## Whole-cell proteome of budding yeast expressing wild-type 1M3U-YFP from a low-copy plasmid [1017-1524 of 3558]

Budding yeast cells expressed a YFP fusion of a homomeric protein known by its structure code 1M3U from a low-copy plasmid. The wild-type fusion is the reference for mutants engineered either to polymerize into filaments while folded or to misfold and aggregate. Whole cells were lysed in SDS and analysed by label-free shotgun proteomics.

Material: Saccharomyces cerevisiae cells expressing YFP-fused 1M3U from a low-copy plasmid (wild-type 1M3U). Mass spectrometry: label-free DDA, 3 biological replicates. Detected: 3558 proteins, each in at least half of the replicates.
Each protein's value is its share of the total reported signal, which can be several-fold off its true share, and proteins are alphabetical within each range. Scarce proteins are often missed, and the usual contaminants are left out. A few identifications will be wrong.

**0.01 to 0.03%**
Symbol	Protein
49/69/298_1pok-wt	
81_2vyc-wt	
ABF1	ARS-binding factor 1
ACH1	Acetyl-CoA hydrolase
ADP1	Probable ATP-dependent permease
AIM17	Probable oxidoreductase AIM17
AIM2	Protein AIM2
AIM21	Altered inheritance of mitochondria protein 21
AIM41	Altered inheritance of mitochondria protein 41, mitochondrial
AIM6	Altered inheritance of mitochondria protein 6
ANP1	Mannan polymerase II complex ANP1 subunit
AOS1	DNA damage tolerance protein RHC31
ARC18	Actin-related protein 2/3 complex subunit 3
ARD1	N-terminal acetyltransferase A complex catalytic subunit ARD1
ARF2	ADP-ribosylation factor 2
ARP4	Actin-related protein 4
ARP5	Actin-related protein 5
ARP7	Actin-related protein 7
ARP9	Actin-like protein ARP9
ASP1	L-asparaginase 1
ATF2	Alcohol O-acetyltransferase 2
ATX1	Copper chaperone ATX1
AYR1	NADPH-dependent 1-acyldihydroxyacetone phosphate reductase
BAT2	Branched-chain-amino-acid aminotransferase, cytosolic
BCH1	Protein BCH1
BCP1	Protein BCP1
BNA3	Probable kynurenine--oxoglutarate transaminase BNA3
BNA5	Kynureninase
BNI5	Bud neck protein 5
BRE1	E3 ubiquitin-protein ligase BRE1
BRR2	Pre-mRNA-splicing helicase BRR2
BRX1	Ribosome biogenesis protein BRX1
BZZ1	Protein BZZ1
CAB2	Phosphopantothenate--cysteine ligase CAB2
CAF20	Cap-associated protein CAF20
CAP2	F-actin-capping protein subunit beta
CBF1	Centromere-binding protein 1
CCA1	CCA tRNA nucleotidyltransferase, mitochondrial
CCR4	CCR4-Not complex 3'-5'-exoribonuclease subunit Ccr4
CDC21	Thymidylate synthase
CDC24	Cell division control protein 24
CDC42	Cell division control protein 42
CDC73	Cell division control protein 73
CDC9	DNA ligase 1
CEG1	mRNA-capping enzyme subunit alpha
CET1	mRNA-capping enzyme subunit beta
CEX1	Cytoplasmic export protein 1
CGI121	EKC/KEOPS complex subunit CGI121
CIR2	Probable electron transfer flavoprotein-ubiquinone oxidoreductase, mitochondrial
CKA1	Casein kinase II subunit alpha
CLC1	Clathrin light chain
CMD1	Calmodulin
CMK1	Calcium/calmodulin-dependent protein kinase I
CMK2	Calcium/calmodulin-dependent protein kinase II
CMP2	Serine/threonine-protein phosphatase 2B catalytic subunit A2
CNB1	Calcineurin subunit B
COG3	Conserved oligomeric Golgi complex subunit 3
COX2	Cytochrome c oxidase subunit 2
COX5A	Cytochrome c oxidase subunit 5A, mitochondrial
COY1	Protein CASP
CPA1	Carbamoyl phosphate synthase arginine-specific small chain
CPR3	Peptidyl-prolyl cis-trans isomerase C, mitochondrial
CPR7	Peptidyl-prolyl cis-trans isomerase CYP7
CSL4	Exosome complex component CSL4
CYR1	Adenylate cyclase
DBP8	ATP-dependent RNA helicase DBP8
DDI1	DNA damage-inducible protein 1
DID2	Vacuolar protein-sorting-associated protein 46
DJP1	DnaJ-like protein 1
DLD1	D-lactate dehydrogenase [cytochrome] 1, mitochondrial
DLD2	D-2-hydroxyglutarate--pyruvate transhydrogenase DLD2
DOG2	2-deoxyglucose-6-phosphate phosphatase 2
DOM34	Protein DOM34
DOP1	Protein DOP1
DOT5	Peroxiredoxin DOT5
DPH2	2-(3-amino-3-carboxypropyl)histidine synthase subunit 2
DRE2	Fe-S cluster assembly protein DRE2
DSK2	Ubiquitin domain-containing protein DSK2
DSL1	Protein transport protein DSL1
DST1	Transcription elongation factor S-II
DTD1	D-aminoacyl-tRNA deacylase
DUS3	tRNA-dihydrouridine(47) synthase [NAD(P)(+)]
EBP2	rRNA-processing protein EBP2
ECM32	Putative ATP-dependent RNA helicase ECM32
EDC3	Enhancer of mRNA-decapping protein 3
EFM1	Protein-lysine N-methyltransferase EFM1
ELP2	Elongator complex protein 2
EMP47	Protein EMP47
ERO1	Endoplasmic oxidoreductin-1
ERV41	ER-derived vesicles protein ERV41
ESC1	Silent chromatin protein ESC1
ESF1	Pre-rRNA-processing protein ESF1
FCY1	Cytosine deaminase
FKS3	1,3-beta-glucan synthase component FKS3
FMP41	Oxaloacetate tautomerase FMP41, mitochondrial
FOL2	GTP cyclohydrolase 1
FPR2	Peptidyl-prolyl cis-trans isomerase FPR2
FUN30	ATP-dependent helicase FUN30
GAR1	H/ACA ribonucleoprotein complex subunit GAR1
GAS1	1,3-beta-glucanosyltransferase GAS1
GIM5	Prefoldin subunit 5
GIN4	Serine/threonine-protein kinase GIN4
GIP3	GLC7-interacting protein 3
GLC8	Protein GLC8
GOR1	Glyoxylate reductase 1
GOS1	Golgi SNAP receptor complex member 1
GPA1	Guanine nucleotide-binding protein alpha-1 subunit
GPI16	GPI transamidase component GPI16
GPI17	GPI transamidase component GPI17
GRE2	NADPH-dependent methylglyoxal reductase GRE2
GRH1	GRASP65 homolog protein 1
GSH1	Glutamate--cysteine ligase
GYP5	GTPase-activating protein GYP5
HBS1	Elongation factor 1 alpha-like protein
HCA4	ATP-dependent RNA helicase HCA4
HEM3	Porphobilinogen deaminase
HIS6	1-(5-phosphoribosyl)-5-[(5-phosphoribosylamino)methylideneamino] imidazole-4-carboxamide isomerase
HOC1	Putative glycosyltransferase HOC1
HOG1	Mitogen-activated protein kinase HOG1
HPM1	Histidine protein methyltransferase 1
HSL1	Probable serine/threonine-protein kinase HSL1
HSP31	Glutathione-independent glyoxalase HSP31
IMD2	Inosine-5'-monophosphate dehydrogenase 2
IMH1	Golgin IMH1
IML2	Inclusion body clearance protein IML2
IMP4	U3 small nucleolar ribonucleoprotein protein IMP4
INO80	Chromatin-remodeling ATPase INO80
IPI3	Pre-rRNA-processing protein IPI3
ISD11	Protein ISD11
ISN1	IMP-specific 5'-nucleotidase 1
KAP114	Importin subunit beta-5
KEX1	Pheromone-processing carboxypeptidase KEX1
KRE2	Glycolipid 2-alpha-mannosyltransferase
KRE5	Killer toxin-resistance protein 5
KRE6	Beta-glucan synthesis-associated protein KRE6
KRI1	Protein KRI1
KTR3	Probable mannosyltransferase KTR3
KTR4	Probable mannosyltransferase KTR4
LAA1	AP-1 accessory protein LAA1
LCB1	Serine palmitoyltransferase 1
LCB2	Serine palmitoyltransferase 2
LCP5	U3 small nucleolar ribonucleoprotein protein LCP5
LEC1	PX domain-containing protein LEC1
LOC1	60S ribosomal subunit assembly/export protein LOC1
LSB1	LAS seventeen-binding protein 1
LSB5	LAS seventeen-binding protein 5
LSM6	LSM complex subunit LSM6
LTV1	Protein LTV1
MAD1	Spindle assembly checkpoint component MAD1
MAK21	Ribosome biogenesis protein MAK21
MAK5	ATP-dependent RNA helicase MAK5
MCM2	DNA replication licensing factor MCM2
MCX1	ATP-dependent clpX-like chaperone, mitochondrial
MDG1	Signal transduction protein MDG1
MDH2	Malate dehydrogenase, cytoplasmic
MDJ1	DnaJ homolog 1, mitochondrial
MEF1	Elongation factor G, mitochondrial
MET10	Sulfite reductase [NADPH] flavoprotein component
MET12	Methylenetetrahydrofolate reductase 1
MET18	DNA repair/transcription protein MET18/MMS19
MEU1	S-methyl-5'-thioadenosine phosphorylase
MGM1	Dynamin-like GTPase MGM1, mitochondrial
MGM101	Mitochondrial genome maintenance protein MGM101
MHP1	MAP-homologous protein 1
MLC2	Myosin light chain 2
MLP2	Protein MLP2
MNN11	Probable alpha-1,6-mannosyltransferase MNN11
MNN5	Alpha-1,2-mannosyltransferase MNN5
MNN9	Mannan polymerase complexes subunit MNN9
MON2	Protein MON2
MOT1	TATA-binding protein-associated factor MOT1
MPD2	Protein disulfide isomerase MPD2
MRD1	Multiple RNA-binding domain-containing protein 1
MRH1	Protein MRH1
MRPL3	Large ribosomal subunit protein mL44
MSC6	Meiotic sister-chromatid recombination protein 6, mitochondrial
MSH2	DNA mismatch repair protein MSH2
MSH5	MutS protein homolog 5
MSH6	DNA mismatch repair protein MSH6
MSN5	Protein MSN5
MSS116	ATP-dependent RNA helicase MSS116, mitochondrial
MSS51	Protein MSS51, mitochondrial
MXR1	Peptide methionine sulfoxide reductase
MYO1	Myosin-1
MYO3	Myosin-3
NAS6	Probable 26S proteasome regulatory subunit p28
NBA1	Protein NBA1
NIC96	Nucleoporin NIC96
NMD3	60S ribosomal export protein NMD3
NOP14	Nucleolar complex protein 14
NOP6	Nucleolar protein 6
NPA3	GPN-loop GTPase 1
NPL4	Nuclear protein localization protein 4
NRD1	Protein NRD1
NSA1	Ribosome biogenesis protein NSA1
NSA2	Ribosome biogenesis protein NSA2
NTF2	Nuclear transport factor 2
NUP157	Nucleoporin NUP157
NUP188	Nucleoporin NUP188
NUP84	Nucleoporin NUP84
NUP85	Nucleoporin NUP85
OSH2	Oxysterol-binding protein homolog 2
OSH6	Oxysterol-binding protein homolog 6
OSH7	Oxysterol-binding protein homolog 7
OSM1	Fumarate reductase 2
PAF1	RNA polymerase II-associated protein 1
PAP1	Poly(A) polymerase
PAT1	Deadenylation-dependent mRNA-decapping factor PAT1
PBP1	PAB1-binding protein 1
PBP4	Protein PBP4
PBR1	Uncharacterized oxidoreductase YNL181W
PBS2	MAP kinase kinase PBS2
PBY1	Probable tubulin--tyrosine ligase PBY1
PCC1	EKC/KEOPS complex subunit PCC1
PDR16	Phosphatidylinositol transfer protein PDR16
PDS5	Sister chromatid cohesion protein PDS5
PEX14	Peroxisomal membrane protein PEX14
PHO13	4-nitrophenylphosphatase
PMR1	Calcium-transporting ATPase 1
PMT1	Dolichyl-phosphate-mannose--protein mannosyltransferase 1
PMT2	Dolichyl-phosphate-mannose--protein mannosyltransferase 2
PNC1	Nicotinamidase
PNO1	Pre-rRNA-processing protein PNO1
PNP1	Purine nucleoside phosphorylase
POL1	DNA polymerase alpha catalytic subunit A
POL12	DNA polymerase alpha subunit B
POL2	DNA polymerase epsilon catalytic subunit A
PRE4	Proteasome subunit beta type-7
PRM15	Phosphoribomutase
PRS4	Ribose-phosphate pyrophosphokinase 4
PSP2	Protein PSP2
PTC3	Protein phosphatase 2C homolog 3
PTH2	Peptidyl-tRNA hydrolase 2
PUB1	Nuclear and cytoplasmic polyadenylated RNA-binding protein PUB1
PUF4	Pumilio homology domain family member 4
PUS1	tRNA pseudouridine synthase 1
PYK2	Pyruvate kinase 2
QCR7	Cytochrome b-c1 complex subunit 7, mitochondrial
RAD27	Flap endonuclease 1
RAI1	Decapping nuclease RAI1
RAT1	5'-3' exoribonuclease 2
RBL2	Tubulin-specific chaperone A
RCL1	rRNA processing protein RCL1
RCN2	Regulator of calcineurin 2
REG1	Resistance to glucose repression protein 1
RET1	DNA-directed RNA polymerase III subunit RPC2
RET3	Coatomer subunit zeta
RFC1	Replication factor C subunit 1
RFC3	Replication factor C subunit 3
RFC4	Replication factor C subunit 4
RGD1	RHO GTPase-activating protein RGD1
RHO1	GTP-binding protein RHO1
RIO2	Serine/threonine-protein kinase RIO2
RIP1	Cytochrome b-c1 complex subunit Rieske, mitochondrial
RKM1	Ribosomal lysine N-methyltransferase 1
RMT2	Protein arginine N-methyltransferase 2
RPA12	DNA-directed RNA polymerase I subunit RPA12
RPA34	DNA-directed RNA polymerase I subunit RPA34
RPA43	DNA-directed RNA polymerase I subunit RPA43
RPB11	DNA-directed RNA polymerase II subunit RPB11
RPB3	DNA-directed RNA polymerase II subunit RPB3
RPB8	DNA-directed RNA polymerases I, II, and III subunit RPABC3
RPC82	DNA-directed RNA polymerase III subunit RPC3
RPL14A	Large ribosomal subunit protein eL14A
RPL21A	Large ribosomal subunit protein eL21A
RPL36A	Large ribosomal subunit protein eL36A
RPN13	26S proteasome regulatory subunit RPN13
RPS30A	Small ribosomal subunit protein eS30A
RPS9B	Small ribosomal subunit protein uS4B
RQC2	Ribosome quality control complex subunit 2
RRP43	Exosome complex component RRP43
RRP46	Exosome complex component RRP46
RRP9	Ribosomal RNA-processing protein 9
RSA3	Ribosome assembly protein 3
RSC6	Chromatin structure-remodeling complex protein RSC6
RSM23	Small ribosomal subunit protein mS29
RSR1	Ras-related protein RSR1
RTG2	Retrograde regulation protein 2
RTT103	Regulator of Ty1 transposition protein 103
RTT106	Histone chaperone RTT106
RUP1	UBA domain-containing protein RUP1
SAP190	SIT4-associating protein SAP190
SAS10	Something about silencing protein 10
SCD6	Protein SCD6
SCJ1	DnaJ-related protein SCJ1
SDO1	Ribosome maturation protein SDO1
SDS23	Protein SDS23
SEC1	Protein transport protein SEC1
SEC10	Exocyst complex component SEC10
SEC15	Exocyst complex component SEC15
SEC3	Exocyst complex component SEC3
SEC65	Signal recognition particle subunit SEC65
SEC66	Translocation protein SEC66
SEC9	Protein transport protein SEC9
SEG1	Eisosome protein SEG1
SEH1	Nucleoporin SEH1
SER2	Phosphoserine phosphatase
SER3	D-3-phosphoglycerate dehydrogenase 1
SER33	D-3-phosphoglycerate dehydrogenase 2
SFA1	S-(hydroxymethyl)glutathione dehydrogenase
SFB2	SED5-binding protein 2
SGM1	Protein SGM1
SGT1	Protein SGT1
SHE3	SWI5-dependent HO expression protein 3
SIL1	Nucleotide exchange factor SIL1
SLC1	1-acyl-sn-glycerol-3-phosphate acyltransferase
SLK19	Kinetochore protein SLK19
SMC1	Structural maintenance of chromosomes protein 1
SMC3	Structural maintenance of chromosomes protein 3
SML1	Ribonucleotide reductase inhibitor protein SML1
SMY2	Protein SMY2
SOF1	Protein SOF1
SOL2	6-phosphogluconolactonase-like protein 2
SPB1	27S pre-rRNA (guanosine(2922)-2'-O)-methyltransferase
SPC3	Signal peptidase complex subunit 3
SPE2	S-adenosylmethionine decarboxylase proenzyme
SRB2	Mediator of RNA polymerase II transcription subunit 20
SRP102	Signal recognition particle receptor subunit beta
SRP72	Signal recognition particle subunit SRP72
SSB2	Ribosome-associated molecular chaperone SSB2
SSQ1	Iron-sulfur cluster biogenesis chaperone, mitochondrial
STE24	CAAX prenyl protease 1
STT4	Phosphatidylinositol 4-kinase STT4
STU2	Protein STU2
STV1	V-type proton ATPase subunit a, Golgi isoform
SVL3	Styryl dye vacuolar localization protein 3
SWH1	Oxysterol-binding protein homolog 1
SYT1	Arf guanine nucleotide exchange factor SYT1
TCD2	tRNA threonylcarbamoyladenosine dehydratase 2
TDA10	Probable ATP-dependent kinase TDA10
THO2	THO complex subunit 2
TIF4632	Eukaryotic initiation factor 4F subunit p130
TIM13	Mitochondrial import inner membrane translocase subunit TIM13
TIM23	Mitochondrial import inner membrane translocase subunit TIM23
TIP20	Protein transport protein TIP20
TMA20	Translation machinery-associated protein 20
TOA2	Transcription initiation factor IIA subunit 2
TOM20	Mitochondrial import receptor subunit TOM20
TOP1	DNA topoisomerase 1
TRM44	tRNA (uracil-O(2)-)-methyltransferase
TRM5	tRNA (guanine(37)-N(1))-methyltransferase
TRM8	tRNA (guanine-N(7)-)-methyltransferase
TSR4	20S rRNA accumulation protein 4
UBA2	Ubiquitin-activating enzyme E1-like
UBC4	Ubiquitin-conjugating enzyme E2 4
UBP1	Ubiquitin carboxyl-terminal hydrolase 1
UBP15	Ubiquitin carboxyl-terminal hydrolase 15
UBP3	Ubiquitin carboxyl-terminal hydrolase 3
UBR1	E3 ubiquitin-protein ligase UBR1
UFD1	Ubiquitin fusion degradation protein 1
UFD4	Ubiquitin fusion degradation protein 4
UTP13	U3 small nucleolar RNA-associated protein 13
UTP14	U3 small nucleolar RNA-associated protein 14
UTP15	U3 small nucleolar RNA-associated protein 15
UTP4	U3 small nucleolar RNA-associated protein 4
UTP7	U3 small nucleolar RNA-associated protein 7
UTP8	U3 small nucleolar RNA-associated protein 8
VID27	Vacuolar import and degradation protein 27
VMA7	V-type proton ATPase subunit F
VPS74	Vacuolar protein sorting-associated protein 74
WWM1	WW domain-containing protein WWM1
XPT1	Xanthine phosphoribosyltransferase 1
YCF1	Metal resistance protein YCF1
YCR090C	UPF0587 protein YCR090C
YDL086W	Putative carboxymethylenebutenolidase
YER134C	Putative magnesium-dependent phosphatase YER134C
YFR006W	Uncharacterized peptidase YFR006W
YGK1	5'-deoxynucleotidase YGK1
YGL039W	Putative uncharacterized oxidoreductase YGL039W
YGL242C	Ankyrin repeat-containing protein YGL242C
YGR210C	Uncharacterized GTP-binding protein YGR210C
YHM2	Citrate/oxoglutarate carrier protein
YIM1	Protein YIM1
YJL068C	S-formylglutathione hydrolase
YJU3	Monoglyceride lipase
YKR070W	Mitochondrial hydrolase YKR070W
YLR287C	Uncharacterized protein YLR287C
YLR361C-A	Uncharacterized protein YLR361C-A
YMC1	Mitochondrial glycine transporter YMC1
YME2	Mitochondrial escape protein 2
YML079W	Uncharacterized protein YML079W
YMR074C	Uncharacterized protein YMR074C
YMR090W	UPF0659 protein YMR090W
YPD1	Phosphorelay intermediate protein YPD1
YPK1	Serine/threonine-protein kinase YPK1
YPP1	Cargo-transport protein YPP1
YRA2	RNA annealing protein YRA2
YTA12	Mitochondrial inner membrane m-AAA protease component YTA12
YTA7	ATPase histone chaperone YTA7
YVH1	Tyrosine-protein phosphatase YVH1
ZNG1	Zinc-regulated GTPase metalloprotein activator 1
ZRT1	Zinc-regulated transporter 1

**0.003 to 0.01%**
Gene name	Description
AAT1	Aspartate aminotransferase, mitochondrial
ACP1	Acyl carrier protein, mitochondrial
ADE8	Phosphoribosylglycinamide formyltransferase
APL3	AP-2 complex subunit alpha
APL4	AP-1 complex subunit gamma-1
ATP16	ATP synthase subunit delta, mitochondrial
AVL9	Late secretory pathway protein AVL9
BOS1	Protein transport protein BOS1
CBP3	Protein CBP3, mitochondrial
CCC1	Protein CCC1
CKB1	Casein kinase II subunit beta
CMS1	Protein CMS1
COG6	Conserved oligomeric Golgi complex subunit 6
COG7	Conserved oligomeric Golgi complex subunit 7
COG8	Conserved oligomeric Golgi complex subunit 8
COQ6	Ubiquinone biosynthesis monooxygenase COQ6, mitochondrial
CUE1	Coupling of ubiquitin conjugation to ER degradation protein 1
DIM1	Dimethyladenosine transferase
DSD1	D-serine dehydratase
ECM1	Shuttling pre-60S factor ECM1
EFR3	Protein EFR3
EMP24	Endosomal protein P24B
ENT2	Epsin-2
ERG12	Mevalonate kinase
ERV46	ER-derived vesicles protein ERV46
EXO84	Exocyst complex component EXO84
FIS1	Mitochondrial fission 1 protein
GAD1	Glutamate decarboxylase
GCD14	tRNA (adenine(58)-N(1))-methyltransferase catalytic subunit TRM61
GCD2	Translation initiation factor eIF2B subunit delta
GET1	Golgi to ER traffic protein 1
GNA1	Glucosamine 6-phosphate N-acetyltransferase
GTF1	Glutamyl-tRNA(Gln) amidotransferase subunit F, mitochondrial
GYL1	Probable GTPase-activating protein GYL1
HAT2	Histone acetyltransferase type B subunit 2
HMG1	3-hydroxy-3-methylglutaryl-coenzyme A reductase 1
HSE1	Class E vacuolar protein-sorting machinery protein HSE1
HSP42	Heat shock protein 42
INH1	F(1)-ATPase inhibitor IF(1), mitochondrial
KEL2	Kelch repeat-containing protein 2
KTI12	Protein KTI12
MAM33	Mitochondrial acidic protein MAM33
MNS1	Endoplasmic reticulum mannosyl-oligosaccharide 1,2-alpha-mannosidase
MSC1	Meiotic sister chromatid recombination protein 1
MVP1	Sorting nexin MVP1
NAM7	ATP-dependent helicase NAM7
NAT5	N-alpha-acetyltransferase NAT5
NDI1	Rotenone-insensitive NADH-ubiquinone oxidoreductase, mitochondrial
NHP6A	Non-histone chromosomal protein 6A
NIP7	60S ribosome subunit biogenesis protein NIP7
NNT1	Protein N-terminal and lysine N-methyltransferase EFM7
NOP16	Nucleolar protein 16
NOP9	Nucleolar protein 9
OST3	Dolichyl-diphosphooligosaccharide--protein glycosyltransferase subunit 3
PAN3	PAN2-PAN3 deadenylation complex subunit PAN3
PDR17	Phosphatidylinositol transfer protein PDR17
PHO85	Cyclin-dependent protein kinase PHO85
PKC1	Protein kinase C-like 1
PLP2	Phosducin-like protein 2
POL3	DNA polymerase delta catalytic subunit
PRE1	Proteasome subunit beta type-4
PSG1	PMA1 stabilization in the Golgi protein 1
PTC5	[Pyruvate dehydrogenase [acetyl-transferring]]-phosphatase 1, mitochondrial
PWP2	Periodic tryptophan protein 2
PYC1	Pyruvate carboxylase 1
RAS1	Ras-like protein 1
RCF2	Respiratory supercomplex factor 2, mitochondrial
REB1	DNA-binding protein REB1
RGD2	Rho-GTPase-activating protein RGD2
RIB1	GTP cyclohydrolase-2
ROT2	Glucosidase 2 subunit alpha
RPB4	DNA-directed RNA polymerase II subunit RPB4
RPC37	DNA-directed RNA polymerase III subunit RPC5
RPL33B	Large ribosomal subunit protein eL33B
RPL39	Large ribosomal subunit protein eL39
RPL7A	Large ribosomal subunit protein uL30A
RRP15	Ribosomal RNA-processing protein 15
RRP45	Exosome complex component RRP45
RRP6	Exosome complex exonuclease RRP6
RRP8	25S rRNA (adenine(645)-N(1))-methyltransferase
RSC58	Chromatin structure-remodeling complex protein RSC58
RSC9	Chromatin structure-remodeling complex subunit RSC9
RSM7	Small ribosomal subunit protein uS7m
RTT102	Regulator of Ty1 transposition protein 102
RUD3	GRIP domain-containing protein RUD3
SEC8	Exocyst complex component SEC8
SEN1	Helicase SEN1
SEN34	tRNA-splicing endonuclease subunit SEN34
SLX9	Ribosome biogenesis protein SLX9
SNF1	Carbon catabolite-derepressing protein kinase
SNF7	Vacuolar-sorting protein SNF7
SNQ2	Protein SNQ2
SPB4	ATP-dependent rRNA helicase SPB4
SPE1	Ornithine decarboxylase
SST2	Protein SST2
STE20	Serine/threonine-protein kinase STE20
TAH11	Cell division cycle protein CDT1
TAN1	tRNA acetyltransferase TAN1
TAO3	Cell morphogenesis protein PAG1
TFA2	Transcription initiation factor IIE subunit beta
TFG2	Transcription initiation factor IIF subunit beta
TRM732	tRNA (32-2'-O)-methyltransferase regulator TRM732
TRS31	Trafficking protein particle complex subunit 31
TYW1	S-adenosyl-L-methionine-dependent tRNA 4-demethylwyosine synthase
UBA4	Adenylyltransferase and sulfurtransferase UBA4
VAC14	Vacuole morphology and inheritance protein 14
VPS35	Vacuolar protein sorting-associated protein 35
VPS53	Vacuolar protein sorting-associated protein 53
YBR085C-A	Uncharacterized protein YBR085C-A
YGL041W-A	Uncharacterized protein YGL041W-A, mitochondrial
YIL108W	Putative zinc metalloproteinase YIL108W
YIR035C	Uncharacterized oxidoreductase YIR035C
YJR096W	Uncharacterized oxidoreductase YJR096W
YLH47	LETM1 domain-containing protein YLH47, mitochondrial
YML6	Large ribosomal subunit protein uL4m
YMR124W	Uncharacterized protein YMR124W